== Mars1 Methionine--tRNA ligase, cytoplasmic, Rattus norvegicus ==

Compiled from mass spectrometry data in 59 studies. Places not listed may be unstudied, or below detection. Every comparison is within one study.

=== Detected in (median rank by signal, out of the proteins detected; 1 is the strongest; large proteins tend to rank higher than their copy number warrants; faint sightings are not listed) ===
bone marrow mesenchymal stromal cells  #82 of 7300 (1 study)
RCS cells  #190 of 3400 (1 study)
INS-1 cells  #310 of 5000 (1 study)
cortical neurons  #410 of 4700 (1 study)
PC12 cells  #430 of 3900 (1 study)
cardiac fibroblasts  #380 of 2800 (1 study)
cardiomyocyte-neuron co-culture  #370 of 2500 (1 study)
prostate  #470 of 3900 (1 study)
astrocytes  #480 of 3700 (1 study)
INS-1E cells  #700 of 6300 (2 studies, 380 to 1000)
NR8383 cells  #900 of 6000 (1 study)
spinal cord  #1000 of 6700 (2 studies, 420 to 1600)
submandibular gland  #870 of 4700 (1 study)
frontal cortex  #980 of 5800 (2 studies, 920 to 1000)
biotube graft  #520 of 1600 (1 study)
hippocampus  #960 of 4800 (7 studies, 540 to 1900)
cultured neuronal cells  #1100 of 6300 (1 study)
kidney  #1200 of 6200 (4 studies, 1100 to 1500)
testis  #990 of 4400 (2 studies, 810 to 1200)
lung  #1400 of 7600 (2 studies, 1300 to 1600)
liver  #1100 of 3600 (6 studies, 490 to 1300)
ovary  #880 of 2400 (1 study)
cerebellar white matter  #1300 of 4900 (1 study)
medial amygdala  #1200 of 4500 (1 study)
cerebellum molecular layer  #1300 of 5100 (1 study)
cochlea  #840 of 2000 (1 study)
cardiomyocytes  #1200 of 3500 (2 studies, 440 to 1900)
neocortex  #1200 of 3300 (1 study)
skeletal muscle  #1300 of 3400 (1 study)
heart left ventricle  #1400 of 3300 (2 studies, 510 to 2200)
atrial cardiomyocytes  #1600 of 4400 (1 study)
brain  #1400 of 3300 (4 studies, 410 to 2500)
glomerulus  #1900 of 6200 (1 study)
trigeminal ganglion  #1800 of 4800 (1 study)
medial prefrontal cortex  #1800 of 4500 (1 study)
kidney tubules  #2000 of 5900 (1 study)
cerebral cortex  #1700 of 3900 (1 study)
primary hepatocytes  #1300 of 2200 (1 study)
heart  #1900 of 4500 (4 studies, 1800 to 2000)
nucleus accumbens  #2200 of 5900 (2 studies, 2100 to 2400)

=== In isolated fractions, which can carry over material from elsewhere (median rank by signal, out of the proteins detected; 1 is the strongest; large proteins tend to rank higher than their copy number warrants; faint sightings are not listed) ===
INS-1E cells, cytoplasm  #410 of 6800 (1 study)
liver, microsomes  #660 of 5400 (1 study)
frontal cortex, synaptosomes  #1000 of 6700 (1 study)
brain, synaptic vesicles  #870 of 3200 (1 study)
hippocampus, synaptoneurosomes  #990 of 3800 (1 study)
INS-1E cells, membranes  #2300 of 9300 (1 study)

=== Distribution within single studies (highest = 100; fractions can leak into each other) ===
testis 100, kidney 71, skeletal muscle 50, lung 41
fractions of INS-1E cells: cytoplasm 100, whole 27, membranes 9, nucleus 3

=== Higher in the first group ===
angiotumoroid (tumor cells plus microvascular fragments) vs microvascular fragment spheroid — angiotumoroids of primary rat breast tumor cells co-cultured with adipose-derived microvascular fragments in low-attachment culture vs spheroids of rat adipose-derived microvascular fragments grown in low-attachment culture — 1.6× (n=4)

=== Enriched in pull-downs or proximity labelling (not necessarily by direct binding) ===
AKAP2 immunoprecipitation vs control IgG — anti-AKAP2 immunoprecipitations from primary rat cardiac fibroblasts — 4.8× (n=3)

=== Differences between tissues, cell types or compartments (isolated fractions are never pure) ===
defect callus with scaffold vs contralateral bone, diabetic rats, 21 days — femoral bone tissue of rats — 1.5× lower (n=4)
cytoplasm vs total lysate — Rattus norvegicus INS-1E cells — 2.8× higher (n=3)
membrane fraction vs total lysate — Rattus norvegicus INS-1E cells — 3.7× lower (n=3)
nucleus vs total lysate — Rattus norvegicus INS-1E cells — 8.9× lower (n=3)
lung vs kidney — Rattus norvegicus — 1.9× lower (n=4)